Effect of brief hydrogen peroxide exposure on proteins co-precipitating with phosphorylated RNA polymerase II in human HEK293 cells

Chromatin-bound proteins co-precipitating with phosphorylated RNA polymerase II, captured with the 4H8 antibody, were compared between Flp-In T-REx HEK293 cells given 1 mM hydrogen peroxide for 15 minutes and untreated cells. Hydrogen peroxide oxidizes DNA bases, producing lesions such as 8-oxoguanine, and can stall or reprogram transcription.

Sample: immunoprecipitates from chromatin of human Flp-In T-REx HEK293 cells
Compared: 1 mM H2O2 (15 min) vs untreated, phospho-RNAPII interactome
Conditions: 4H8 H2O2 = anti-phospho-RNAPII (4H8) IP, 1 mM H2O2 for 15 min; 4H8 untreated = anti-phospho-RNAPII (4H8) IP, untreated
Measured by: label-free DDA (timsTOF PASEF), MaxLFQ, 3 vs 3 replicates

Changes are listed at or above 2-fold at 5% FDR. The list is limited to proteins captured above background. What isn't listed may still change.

Of 1597 proteins tested, 41 were higher and 62 lower in “4H8 H2O2” than in “4H8 untreated”.

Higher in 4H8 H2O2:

| Symbol | Name | Fold change | q |
| --- | --- | --- | --- |
| NELFCD | Negative elongation factor C/D | 6.9× | 6e-06 |
| NELFB | Negative elongation factor B | 6.1× | 2e-07 |
| SETX | Probable helicase senataxin | 5.3× | 3e-07 |
| RNGTT | mRNA-capping enzyme | 5× | 4e-07 |
| NELFA | Negative elongation factor A | 4.9× | 3e-07 |
| NELFE | Negative elongation factor E | 4.6× | 3e-07 |
| PPIA | Peptidyl-prolyl cis-trans isomerase A | 3.9× | 2e-06 |
| LUC7L2/FMC1 | Putative RNA-binding protein Luc7-like 2 | 3.6× | 7e-07 |
| PPP2CA/PPP2CB | Serine/threonine-protein phosphatase 2A catalytic subunit alpha isoform | 3.5× | 4e-06 |
| SETD2 | Histone-lysine N-methyltransferase SETD2 | 3.3× | 8e-07 |
| ARMC5 | Armadillo repeat-containing protein 5 | 3.1× | 4e-06 |
| INIP | SOSS complex subunit C | 2.9× | 1e-06 |
| NABP2 | SOSS complex subunit B1 | 2.9× | 2e-06 |
| ELOF1 | Transcription elongation factor 1 homolog | 2.7× | 4e-05 |
| INTS3 | Integrator complex subunit 3 | 2.7× | 2e-06 |
| PRPF38B | Pre-mRNA-splicing factor 38B | 2.6× | 2e-05 |
| BOD1L1 | Biorientation of chromosomes in cell division protein 1-like 1 | 2.5× | 0.0001 |
| INTS8 | Integrator complex subunit 8 | 2.5× | 0.0001 |
| INTS14 | Integrator complex subunit 14 | 2.5× | 4e-06 |
| DNMT1 | DNA (cytosine-5)-methyltransferase 1 | 2.5× | 3e-06 |
| INTS6 | Integrator complex subunit 6 | 2.5× | 4e-06 |
| INTS9 | Integrator complex subunit 9 | 2.4× | 1e-05 |
| INTS12 | Integrator complex subunit 12 | 2.4× | 6e-06 |
| INTS5 | Integrator complex subunit 5 | 2.4× | 1e-05 |
| DDX46 | Probable ATP-dependent RNA helicase DDX46 | 2.4× | 4e-06 |
| INTS4 | Integrator complex subunit 4 | 2.4× | 1e-05 |
| CMTR1 | Cap-specific mRNA (nucleoside-2'-O-)-methyltransferase 1 | 2.3× | 7e-06 |
| INTS2 | Integrator complex subunit 2 | 2.3× | 6e-05 |
| CCNK | Cyclin-K | 2.3× | 0.02 |
| HADHB | Trifunctional enzyme subunit beta, mitochondrial | 2.3× | 0.0001 |
| PPP2R1A | Serine/threonine-protein phosphatase 2A 65 kDa regulatory subunit A alpha isoform | 2.3× | 3e-06 |
| IWS1 | Protein IWS1 homolog | 2.2× | 0.008 |
| INTS11 | Integrator complex subunit 11 | 2.2× | 9e-06 |
| SUPT4H1 | Transcription elongation factor SPT4 | 2.2× | 4e-06 |
| INTS1 | Integrator complex subunit 1 | 2.2× | 4e-05 |
| INTS13 | Integrator complex subunit 13 | 2.1× | 3e-06 |
| INTS10 | Integrator complex subunit 10 | 2.1× | 4e-05 |
| LUC7L3 | Luc7-like protein 3 | 2.1× | 4e-06 |
| INTS7 | Integrator complex subunit 7 | 2.1× | 0.0001 |
| SETD1A | Histone-lysine N-methyltransferase SETD1A | 2.1× | 5e-06 |
| NCBP1 | Nuclear cap-binding protein subunit 1 | 2× | 6e-05 |

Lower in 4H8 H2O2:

| Gene name | Description | Fold change | q |
| --- | --- | --- | --- |
| DHX16 | Pre-mRNA-splicing factor ATP-dependent RNA helicase DHX16 | 12× | 8e-07 |
| FAM32A | Protein FAM32A | 9.2× | 7e-07 |
| DHX38 | Pre-mRNA-splicing factor ATP-dependent RNA helicase PRP16 | 7.6× | 1e-05 |
| NOSIP | Nitric oxide synthase-interacting protein | 7.5× | 0.0001 |
| SDE2 | Splicing regulator SDE2 | 6.4× | 3e-05 |
| RPAP3 | RNA polymerase II-associated protein 3 | 6.1× | 3e-06 |
| GPKOW | G-patch domain and KOW motifs-containing protein | 5.9× | 1e-06 |
| ESS2 | Splicing factor ESS-2 homolog | 5.8× | 6e-07 |
| FAM50A | Protein FAM50A | 5.4× | 4e-06 |
| PPWD1 | Peptidylprolyl isomerase domain and WD repeat-containing protein 1 | 4.7× | 3e-06 |
| C9orf78 | Splicing factor C9orf78 | 4.7× | 4e-06 |
| ZCCHC10 | Zinc finger CCHC domain-containing protein 10 | 4.5× | 3e-06 |
| SLU7 | Pre-mRNA-splicing factor SLU7 | 4× | 2e-06 |
| PPIL3 | Peptidyl-prolyl cis-trans isomerase-like 3 | 4× | 6e-06 |
| FOXK2 | Forkhead box protein K2 | 3.9× | 9e-06 |
| RPRD1A | Regulation of nuclear pre-mRNA domain-containing protein 1A | 3.6× | 1e-06 |
| TCF3 | Transcription factor E2-alpha | 3.3× | 0.0001 |
| MORF4L1 | Mortality factor 4-like protein 1 | 3.3× | 0.003 |
| VPS72 | Vacuolar protein sorting-associated protein 72 homolog | 3.1× | 6e-07 |
| ASXL2 | Putative Polycomb group protein ASXL2 | 3× | 6e-06 |
| CTDP1 | RNA polymerase II subunit A C-terminal domain phosphatase | 2.9× | 9e-06 |
| DAXX | Death domain-associated protein 6 | 2.8× | 7e-06 |
| RPRD1B | Regulation of nuclear pre-mRNA domain-containing protein 1B | 2.8× | 3e-06 |
| RPRD2 | Regulation of nuclear pre-mRNA domain-containing protein 2 | 2.7× | 1e-06 |
| EP400P1 | Putative EP400-like protein | 2.6× | 2e-06 |
| PRDX1 | Peroxiredoxin-1 | 2.6× | 0.0003 |
| PRCC | Proline-rich protein PRCC | 2.6× | 3e-05 |
| BAP1 | Ubiquitin carboxyl-terminal hydrolase BAP1 | 2.5× | 1e-05 |
| H2BC21 | Histone H2B type 2-E | 2.5× | 0.007 |
| CACTIN | Splicing factor Cactin | 2.5× | 3e-06 |
| PCGF2 | Polycomb group RING finger protein 2 | 2.4× | 0.001 |
| CDC40 | Pre-mRNA-processing factor 17 | 2.4× | 3e-06 |
| SNRPB2 | U2 small nuclear ribonucleoprotein B'' | 2.4× | 5e-05 |
| NUP210 | Nuclear pore membrane glycoprotein 210 | 2.4× | 2e-05 |
| CWC22 | Pre-mRNA-splicing factor CWC22 homolog | 2.4× | 5e-06 |
| PRDM10 | PR domain zinc finger protein 10 | 2.3× | 3e-06 |
| CPSF6 | Cleavage and polyadenylation specificity factor subunit 6 | 2.3× | 2e-05 |
| IKZF5 | Zinc finger protein Pegasus | 2.3× | 2e-05 |
| BRD8 | Bromodomain-containing protein 8 | 2.3× | 9e-06 |
| KAT5 | Histone acetyltransferase KAT5 | 2.3× | 3e-05 |
| ING3 | Inhibitor of growth protein 3 | 2.2× | 4e-06 |
| CWC27 | Spliceosome-associated protein CWC27 homolog | 2.2× | 2e-05 |
| PPIL2 | RING-type E3 ubiquitin-protein ligase PPIL2 | 2.2× | 1e-05 |
| ZMYM1 | Zinc finger MYM-type protein 1 | 2.2× | 7e-05 |
| NUDT21 | Cleavage and polyadenylation specificity factor subunit 5 | 2.2× | 6e-06 |
| TERF2IP | Telomeric repeat-binding factor 2-interacting protein 1 | 2.2× | 6e-06 |
| MYC | Myc proto-oncogene protein | 2.1× | 1e-05 |
| ZBTB4 | Zinc finger and BTB domain-containing protein 4 | 2.1× | 3e-05 |
| SALL1 | Sal-like protein 1 | 2.1× | 4e-06 |
| DOCK7 | Dedicator of cytokinesis protein 7 | 2.1× | 2e-05 |
| STEEP1 | STING ER exit protein | 2.1× | 9e-06 |
| PAX6 | Paired box protein Pax-6 | 2.1× | 4e-06 |
| SYF2 | Pre-mRNA-splicing factor SYF2 | 2.1× | 6e-05 |
| MAF | Transcription factor Maf | 2.1× | 0.009 |
| EPC1 | Enhancer of polycomb homolog 1 | 2× | 4e-06 |
| DDX39A | ATP-dependent RNA helicase DDX39A | 2× | 0.0001 |
| HOMEZ | Homeobox and leucine zipper protein Homez | 2× | 2e-05 |
| SALL2 | Sal-like protein 2 | 2× | 0.0008 |
| BAZ2A | Bromodomain adjacent to zinc finger domain protein 2A | 2× | 0.0009 |
| RIF1 | Telomere-associated protein RIF1 | 2× | 6e-06 |

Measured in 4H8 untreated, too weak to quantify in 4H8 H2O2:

| Symbol | Description | Replicates detected |
| --- | --- | --- |
| MCF2L | Guanine nucleotide exchange factor DBS | 3/3 |
| CREM | cAMP-responsive element modulator | 3/3 |

All four NELF subunits and many Integrator subunits co-precipitate more with polymerase after peroxide, as do the capping enzymes RNGTT and CMTR1; these factors act on promoter-proximal paused polymerase. Factors of the later, catalytic stages of splicing (DHX16, DHX38, SLU7, CWC22, CWC27, PPIL3) co-precipitate less. These are changes in association with the immunoprecipitated polymerase, not in total cellular levels.